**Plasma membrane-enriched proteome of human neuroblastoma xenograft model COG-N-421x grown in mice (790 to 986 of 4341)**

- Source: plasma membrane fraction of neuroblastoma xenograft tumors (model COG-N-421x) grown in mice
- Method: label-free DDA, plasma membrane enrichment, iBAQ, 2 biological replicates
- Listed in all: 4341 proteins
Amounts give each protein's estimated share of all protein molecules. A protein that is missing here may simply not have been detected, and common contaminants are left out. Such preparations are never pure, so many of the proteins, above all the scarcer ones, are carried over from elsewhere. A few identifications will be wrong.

| Rank | Gene name | Description | Share (ppm) | Found in |
| --- | --- | --- | --- | --- |
| 790 | BPNT2 | Golgi-resident adenosine 3',5'-bisphosphate 3'-phosphatase | 170 | 2/2 |
| 791 | CTSD | Cathepsin D | 170 | 2/2 |
| 792 | QDPR | Dihydropteridine reductase | 170 | 2/2 |
| 793 | NDUFA3 | NADH dehydrogenase [ubiquinone] 1 alpha subcomplex subunit 3 | 170 | 2/2 |
| 794 | PSMD7 | 26S proteasome non-ATPase regulatory subunit 7 | 170 | 2/2 |
| 795 | MACROH2A1 | Core histone macro-H2A.1 | 170 | 2/2 |
| 796 | EMC8 | ER membrane protein complex subunit 8 | 170 | 2/2 |
| 797 | SKP1 | S-phase kinase-associated protein 1 | 170 | 2/2 |
| 798 | AK2 | Adenylate kinase 2, mitochondrial | 170 | 2/2 |
| 799 | CAPZA2 | F-actin-capping protein subunit alpha-2 | 170 | 2/2 |
| 800 | ACLY | ATP-citrate synthase | 170 | 2/2 |
| 801 | HNRNPR | Heterogeneous nuclear ribonucleoprotein R | 170 | 2/2 |
| 802 | RAB6B | Ras-related protein Rab-6B | 170 | 2/2 |
| 803 | LNPK | Endoplasmic reticulum junction formation protein lunapark | 170 | 2/2 |
| 804 | KRTCAP2 | Dolichyl-diphosphooligosaccharide--protein glycosyltransferase subunit KCP2 | 170 | 2/2 |
| 805 | NDUFA7 | NADH dehydrogenase [ubiquinone] 1 alpha subcomplex subunit 7 | 160 | 2/2 |
| 806 | MAGED2 | Melanoma-associated antigen D2 | 160 | 2/2 |
| 807 | CLN6 | Ceroid-lipofuscinosis neuronal protein 6 | 160 | 2/2 |
| 808 | ARMC10 | Armadillo repeat-containing protein 10 | 160 | 2/2 |
| 809 | RUFY3 | Protein RUFY3 | 160 | 2/2 |
| 810 | CNNM3 | Metal transporter CNNM3 | 160 | 2/2 |
| 811 | NRP1 | Neuropilin-1 | 160 | 2/2 |
| 812 | CADM1 | Cell adhesion molecule 1 | 160 | 2/2 |
| 813 | POR | NADPH--cytochrome P450 reductase | 160 | 2/2 |
| 814 | SSR1 | Translocon-associated protein subunit alpha | 160 | 2/2 |
| 815 | ESYT1 | Extended synaptotagmin-1 | 160 | 2/2 |
| 816 | EIF3I | Eukaryotic translation initiation factor 3 subunit I | 160 | 2/2 |
| 817 | CDK1 | Cyclin-dependent kinase 1 | 160 | 2/2 |
| 818 | VAMP4 | Vesicle-associated membrane protein 4 | 160 | 2/2 |
| 819 | UBE2D3 | Ubiquitin-conjugating enzyme E2 D3 | 160 | 2/2 |
| 820 | SLC35A4 | SLC35A4 upstream open reading frame protein | 160 | 2/2 |
| 821 | IST1 | IST1 homolog | 160 | 2/2 |
| 822 | EMC2 | ER membrane protein complex subunit 2 | 160 | 2/2 |
| 823 | PIP4P2 | Type 2 phosphatidylinositol 4,5-bisphosphate 4-phosphatase | 160 | 2/2 |
| 824 | UBE2M | NEDD8-conjugating enzyme Ubc12 | 160 | 2/2 |
| 825 | PSAP | Prosaposin | 160 | 2/2 |
| 826 | FHL1 | Four and a half LIM domains protein 1 | 160 | 2/2 |
| 827 | DDX1 | ATP-dependent RNA helicase DDX1 | 160 | 2/2 |
| 828 | HSPA6/HSPA7 | Heat shock 70 kDa protein 6 | 160 | 2/2 |
| 829 | RPS16 | Small ribosomal subunit protein uS9 | 160 | 2/2 |
| 830 | RER1 | Protein RER1 | 160 | 2/2 |
| 831 | MIX23 | Protein MIX23 | 160 | 2/2 |
| 832 | SEPTIN11 | Septin-11 | 160 | 2/2 |
| 833 | FAM234A | Protein FAM234A | 160 | 2/2 |
| 834 | NUCKS1 | Nuclear ubiquitous casein and cyclin-dependent kinase substrate 1 | 160 | 2/2 |
| 835 | GNPDA1 | Glucosamine-6-phosphate deaminase 1 | 160 | 2/2 |
| 836 | ARVCF | Splicing regulator ARVCF | 160 | 2/2 |
| 837 | TPT1 | Translationally-controlled tumor protein | 160 | 2/2 |
| 838 | SARS1 | Serine--tRNA ligase, cytoplasmic | 160 | 2/2 |
| 839 | CSNK2A1/CSNK2A3 | Casein kinase II subunit alpha | 160 | 2/2 |
| 840 | FABP4 | Fatty acid-binding protein, adipocyte | 160 | 2/2 |
| 841 | EEF1G | Elongation factor 1-gamma | 160 | 2/2 |
| 842 | PSMA2 | Proteasome subunit alpha type-2 | 160 | 2/2 |
| 843 | CAPZB | F-actin-capping protein subunit beta | 160 | 2/2 |
| 844 | SAR1A | Small COPII coat GTPase SAR1A | 160 | 2/2 |
| 845 | EPB41L3 | Band 4.1-like protein 3 | 160 | 2/2 |
| 846 | BET1 | BET1 homolog | 160 | 2/2 |
| 847 | ERGIC1 | Endoplasmic reticulum-Golgi intermediate compartment protein 1 | 150 | 2/2 |
| 848 | PSMC2 | 26S proteasome regulatory subunit 7 | 150 | 2/2 |
| 849 | TGOLN2 | Trans-Golgi network integral membrane protein 2 | 150 | 2/2 |
| 850 | CFL2 | Cofilin-2 | 150 | 2/2 |
| 851 | YES1 | Tyrosine-protein kinase Yes | 150 | 2/2 |
| 852 | DUT | Deoxyuridine 5'-triphosphate nucleotidohydrolase, mitochondrial | 150 | 2/2 |
| 853 | HNRNPM | Heterogeneous nuclear ribonucleoprotein M | 150 | 2/2 |
| 854 | SWAP70 | Switch-associated protein 70 | 150 | 1/2 |
| 855 | COPB1 | Coatomer subunit beta | 150 | 2/2 |
| 856 | CDIPT | CDP-diacylglycerol--inositol 3-phosphatidyltransferase | 150 | 2/2 |
| 857 | ALDH2 | Aldehyde dehydrogenase, mitochondrial | 150 | 2/2 |
| 858 | GSTM3 | Glutathione S-transferase Mu 3 | 150 | 2/2 |
| 859 | COX7A2L | Cytochrome c oxidase subunit 7A2-like, mitochondrial | 150 | 2/2 |
| 860 | PFKM | ATP-dependent 6-phosphofructokinase, muscle type | 150 | 2/2 |
| 861 | FDFT1 | Squalene synthase | 150 | 2/2 |
| 862 | SLC39A14 | Metal cation symporter ZIP14 | 150 | 2/2 |
| 863 | STX6 | Syntaxin-6 | 150 | 2/2 |
| 864 | TSN | Translin | 150 | 2/2 |
| 865 | AKR1B1 | Aldo-keto reductase family 1 member B1 | 150 | 2/2 |
| 866 | CHMP5 | Charged multivesicular body protein 5 | 150 | 2/2 |
| 867 | RPS10/RPS10P5 | Small ribosomal subunit protein eS10 | 150 | 2/2 |
| 868 | FMNL1 | Formin-like protein 1 | 150 | 2/2 |
| 869 | HMGA1 | High mobility group protein HMG-I/HMG-Y | 150 | 2/2 |
| 870 | GABARAPL2 | Gamma-aminobutyric acid receptor-associated protein-like 2 | 150 | 2/2 |
| 871 | UBQLN1 | Ubiquilin-1 | 150 | 2/2 |
| 872 | MTX1 | Metaxin-1 | 150 | 2/2 |
| 873 | NDUFA10 | NADH dehydrogenase [ubiquinone] 1 alpha subcomplex subunit 10, mitochondrial | 150 | 2/2 |
| 874 | DNM1L | Dynamin-1-like protein | 150 | 2/2 |
| 875 | CAD | Multifunctional protein CAD | 150 | 2/2 |
| 876 | YKT6 | Synaptobrevin homolog YKT6 | 150 | 2/2 |
| 877 | ADH5 | Alcohol dehydrogenase class-3 | 150 | 2/2 |
| 878 | HSDL1 | Inactive hydroxysteroid dehydrogenase-like protein 1 | 150 | 2/2 |
| 879 | NEDD8 | Ubiquitin-like protein NEDD8 | 150 | 2/2 |
| 880 | DYNC1H1 | Cytoplasmic dynein 1 heavy chain 1 | 150 | 2/2 |
| 881 | ACTR2 | Actin-related protein 2 | 150 | 2/2 |
| 882 | DNAJA2 | DnaJ homolog subfamily A member 2 | 150 | 2/2 |
| 883 | RPL36A | Large ribosomal subunit protein eL42 | 150 | 2/2 |
| 884 | THEM6 | Protein THEM6 | 150 | 2/2 |
| 885 | TPD52L2 | Tumor protein D54 | 140 | 2/2 |
| 886 | EMC3 | ER membrane protein complex subunit 3 | 140 | 2/2 |
| 887 | RAB12 | Ras-related protein Rab-12 | 140 | 2/2 |
| 888 | ABRACL | Costars family protein ABRACL | 140 | 2/2 |
| 889 | DDX6 | Probable ATP-dependent RNA helicase DDX6 | 140 | 2/2 |
| 890 | MYADM | Myeloid-associated differentiation marker | 140 | 2/2 |
| 891 | PRDX5 | Peroxiredoxin-5, mitochondrial | 140 | 2/2 |
| 892 | ARF6 | ADP-ribosylation factor 6 | 140 | 2/2 |
| 893 | HSPA4 | Heat shock 70 kDa protein 4 | 140 | 2/2 |
| 894 | TUBG1/TUBG2 | Tubulin gamma-1 chain | 140 | 2/2 |
| 895 | ADD1 | Alpha-adducin | 140 | 2/2 |
| 896 | MATR3 | Matrin-3 | 140 | 2/2 |
| 897 | ITGB3 | Integrin beta-3 | 140 | 2/2 |
| 898 | GATD3 | Glutamine amidotransferase-like class 1 domain-containing protein 3, mitochondrial | 140 | 2/2 |
| 899 | DNAJC13 | DnaJ homolog subfamily C member 13 | 140 | 2/2 |
| 900 | CPNE3 | Copine-3 | 140 | 2/2 |
| 901 | MYL6B | Myosin light chain 6B | 140 | 2/2 |
| 902 | CDO1 | Cysteine dioxygenase type 1 | 140 | 1/2 |
| 903 | FAM241B | Protein FAM241B | 140 | 2/2 |
| 904 | LIN7C | Protein lin-7 homolog C | 140 | 2/2 |
| 905 | GTF2I | General transcription factor II-I | 140 | 2/2 |
| 906 | DYNC1I2 | Cytoplasmic dynein 1 intermediate chain 2 | 140 | 2/2 |
| 907 | HIGD1A | HIG1 domain family member 1A, mitochondrial | 140 | 2/2 |
| 908 | PFDN2 | Prefoldin subunit 2 | 140 | 2/2 |
| 909 | EMILIN1 | EMILIN-1 | 140 | 2/2 |
| 910 | CPT1A | Carnitine O-palmitoyltransferase 1, liver isoform | 140 | 2/2 |
| 911 | ITGAV | Integrin alpha-V | 140 | 2/2 |
| 912 | NDUFB8 | NADH dehydrogenase [ubiquinone] 1 beta subcomplex subunit 8, mitochondrial | 140 | 2/2 |
| 913 | GART | Trifunctional purine biosynthetic protein adenosine-3 | 140 | 2/2 |
| 914 | ALDH3A2 | Aldehyde dehydrogenase family 3 member A2 | 140 | 2/2 |
| 915 | RRAS2 | Ras-related protein R-Ras2 | 140 | 2/2 |
| 916 | RPS21 | Small ribosomal subunit protein eS21 | 140 | 2/2 |
| 917 | SLC7A1 | High affinity cationic amino acid transporter 1 | 140 | 2/2 |
| 918 | CHMP1A | Charged multivesicular body protein 1a | 140 | 2/2 |
| 919 | RAB5B | Ras-related protein Rab-5B | 140 | 2/2 |
| 920 | EIF3F | Eukaryotic translation initiation factor 3 subunit F | 140 | 2/2 |
| 921 | SACM1L | Phosphatidylinositol-3-phosphatase SAC1 | 140 | 2/2 |
| 922 | ATAD1 | Outer mitochondrial transmembrane helix translocase | 140 | 2/2 |
| 923 | FLRT3 | Leucine-rich repeat transmembrane protein FLRT3 | 140 | 2/2 |
| 924 | ABHD12 | Lysophosphatidylserine lipase ABHD12 | 140 | 2/2 |
| 925 | NDUFB3 | NADH dehydrogenase [ubiquinone] 1 beta subcomplex subunit 3 | 140 | 2/2 |
| 926 | PIGS | GPI-anchor transamidase component PIGS | 140 | 2/2 |
| 927 | NDUFA9 | NADH dehydrogenase [ubiquinone] 1 alpha subcomplex subunit 9, mitochondrial | 140 | 2/2 |
| 928 | PDHB | Pyruvate dehydrogenase E1 component subunit beta, mitochondrial | 140 | 2/2 |
| 929 | RAB2B | Ras-related protein Rab-2B | 140 | 2/2 |
| 930 | UBA2 | SUMO-activating enzyme subunit 2 | 130 | 2/2 |
| 931 | HCCS | Holocytochrome c-type synthase | 130 | 2/2 |
| 932 | DPYSL4 | Dihydropyrimidinase-related protein 4 | 130 | 2/2 |
| 933 | U2AF1 | Splicing factor U2AF 35 kDa subunit | 130 | 2/2 |
| 934 | PDCD6IP | Programmed cell death 6-interacting protein | 130 | 2/2 |
| 935 | STX4 | Syntaxin-4 | 130 | 2/2 |
| 936 | RBMX | RNA-binding motif protein, X chromosome | 130 | 2/2 |
| 937 | AKR1A1 | Aldo-keto reductase family 1 member A1 | 130 | 2/2 |
| 938 | TMEM33 | Transmembrane protein 33 | 130 | 2/2 |
| 939 | LUC7L2 | Putative RNA-binding protein Luc7-like 2 | 130 | 2/2 |
| 940 | SYNGR1 | Synaptogyrin-1 | 130 | 1/2 |
| 941 | ACAD9 | Complex I assembly factor ACAD9, mitochondrial | 130 | 2/2 |
| 942 | IGLON5 | IgLON family member 5 | 130 | 2/2 |
| 943 | XPO5 | Exportin-5 | 130 | 2/2 |
| 944 | PPT1 | Palmitoyl-protein thioesterase 1 | 130 | 2/2 |
| 945 | CXADR | Coxsackievirus and adenovirus receptor | 130 | 2/2 |
| 946 | SLC25A22 | Mitochondrial glutamate carrier 1 | 130 | 2/2 |
| 947 | RPA3 | Replication protein A 14 kDa subunit | 130 | 2/2 |
| 948 | HSPH1 | Heat shock protein 105 kDa | 130 | 2/2 |
| 949 | NUMA1 | Nuclear mitotic apparatus protein 1 | 130 | 2/2 |
| 950 | DDRGK1 | DDRGK domain-containing protein 1 | 130 | 2/2 |
| 951 | SLC1A4 | Neutral amino acid transporter A | 130 | 2/2 |
| 952 | LPAR1 | Lysophosphatidic acid receptor 1 | 130 | 2/2 |
| 953 | AP2M1 | AP-2 complex subunit mu | 130 | 2/2 |
| 954 | RAB5A | Ras-related protein Rab-5A | 130 | 2/2 |
| 955 | ACAA2 | 3-ketoacyl-CoA thiolase, mitochondrial | 130 | 2/2 |
| 956 | PTGFRN | Prostaglandin F2 receptor negative regulator | 130 | 2/2 |
| 957 | LIMD2 | LIM domain-containing protein 2 | 130 | 1/2 |
| 958 | COX20 | Cytochrome c oxidase assembly protein COX20, mitochondrial | 130 | 2/2 |
| 959 | EIF6 | Eukaryotic translation initiation factor 6 | 130 | 2/2 |
| 960 | JAGN1 | Protein jagunal homolog 1 | 130 | 2/2 |
| 961 | UGGT1 | UDP-glucose:glycoprotein glucosyltransferase 1 | 130 | 2/2 |
| 962 | ALCAM | CD166 antigen | 130 | 2/2 |
| 963 | TIMM17B | Mitochondrial import inner membrane translocase subunit Tim17-B | 130 | 2/2 |
| 964 | VANGL2 | Vang-like protein 2 | 130 | 2/2 |
| 965 | LRPPRC | Leucine-rich PPR motif-containing protein, mitochondrial | 130 | 2/2 |
| 966 | MAGOH | Protein mago nashi homolog | 130 | 2/2 |
| 967 | SLC29A1 | Equilibrative nucleoside transporter 1 | 130 | 2/2 |
| 968 | NDUFAF4 | NADH dehydrogenase [ubiquinone] 1 alpha subcomplex assembly factor 4 | 130 | 2/2 |
| 969 | CAP1 | Adenylyl cyclase-associated protein 1 | 130 | 2/2 |
| 970 | TMEM30A | Cell cycle control protein 50A | 130 | 2/2 |
| 971 | ILVBL | 2-hydroxyacyl-CoA lyase 2 | 130 | 2/2 |
| 972 | ACTN4 | Alpha-actinin-4 | 130 | 2/2 |
| 973 | ATIC | Bifunctional purine biosynthesis protein ATIC | 130 | 2/2 |
| 974 | NDUFAF3 | NADH dehydrogenase [ubiquinone] 1 alpha subcomplex assembly factor 3 | 130 | 2/2 |
| 975 | CYB5R1 | NADH-cytochrome b5 reductase 1 | 130 | 2/2 |
| 976 | CPNE1 | Copine-1 | 130 | 2/2 |
| 977 | PSMC1 | 26S proteasome regulatory subunit 4 | 130 | 2/2 |
| 978 | CD177 | CD177 antigen | 130 | 2/2 |
| 979 | AP2A2 | AP-2 complex subunit alpha-2 | 120 | 2/2 |
| 980 | RUSF1 | RUS family member 1 | 120 | 2/2 |
| 981 | HNRNPL | Heterogeneous nuclear ribonucleoprotein L | 120 | 2/2 |
| 982 | CERS2 | Ceramide synthase 2 | 120 | 2/2 |
| 983 | VARS1 | Valine--tRNA ligase | 120 | 2/2 |
| 984 | TMX4 | Thioredoxin-related transmembrane protein 4 | 120 | 2/2 |
| 985 | COLEC12 | Collectin-12 | 120 | 2/2 |
| 986 | PRMT1 | Protein arginine N-methyltransferase 1 | 120 | 2/2 |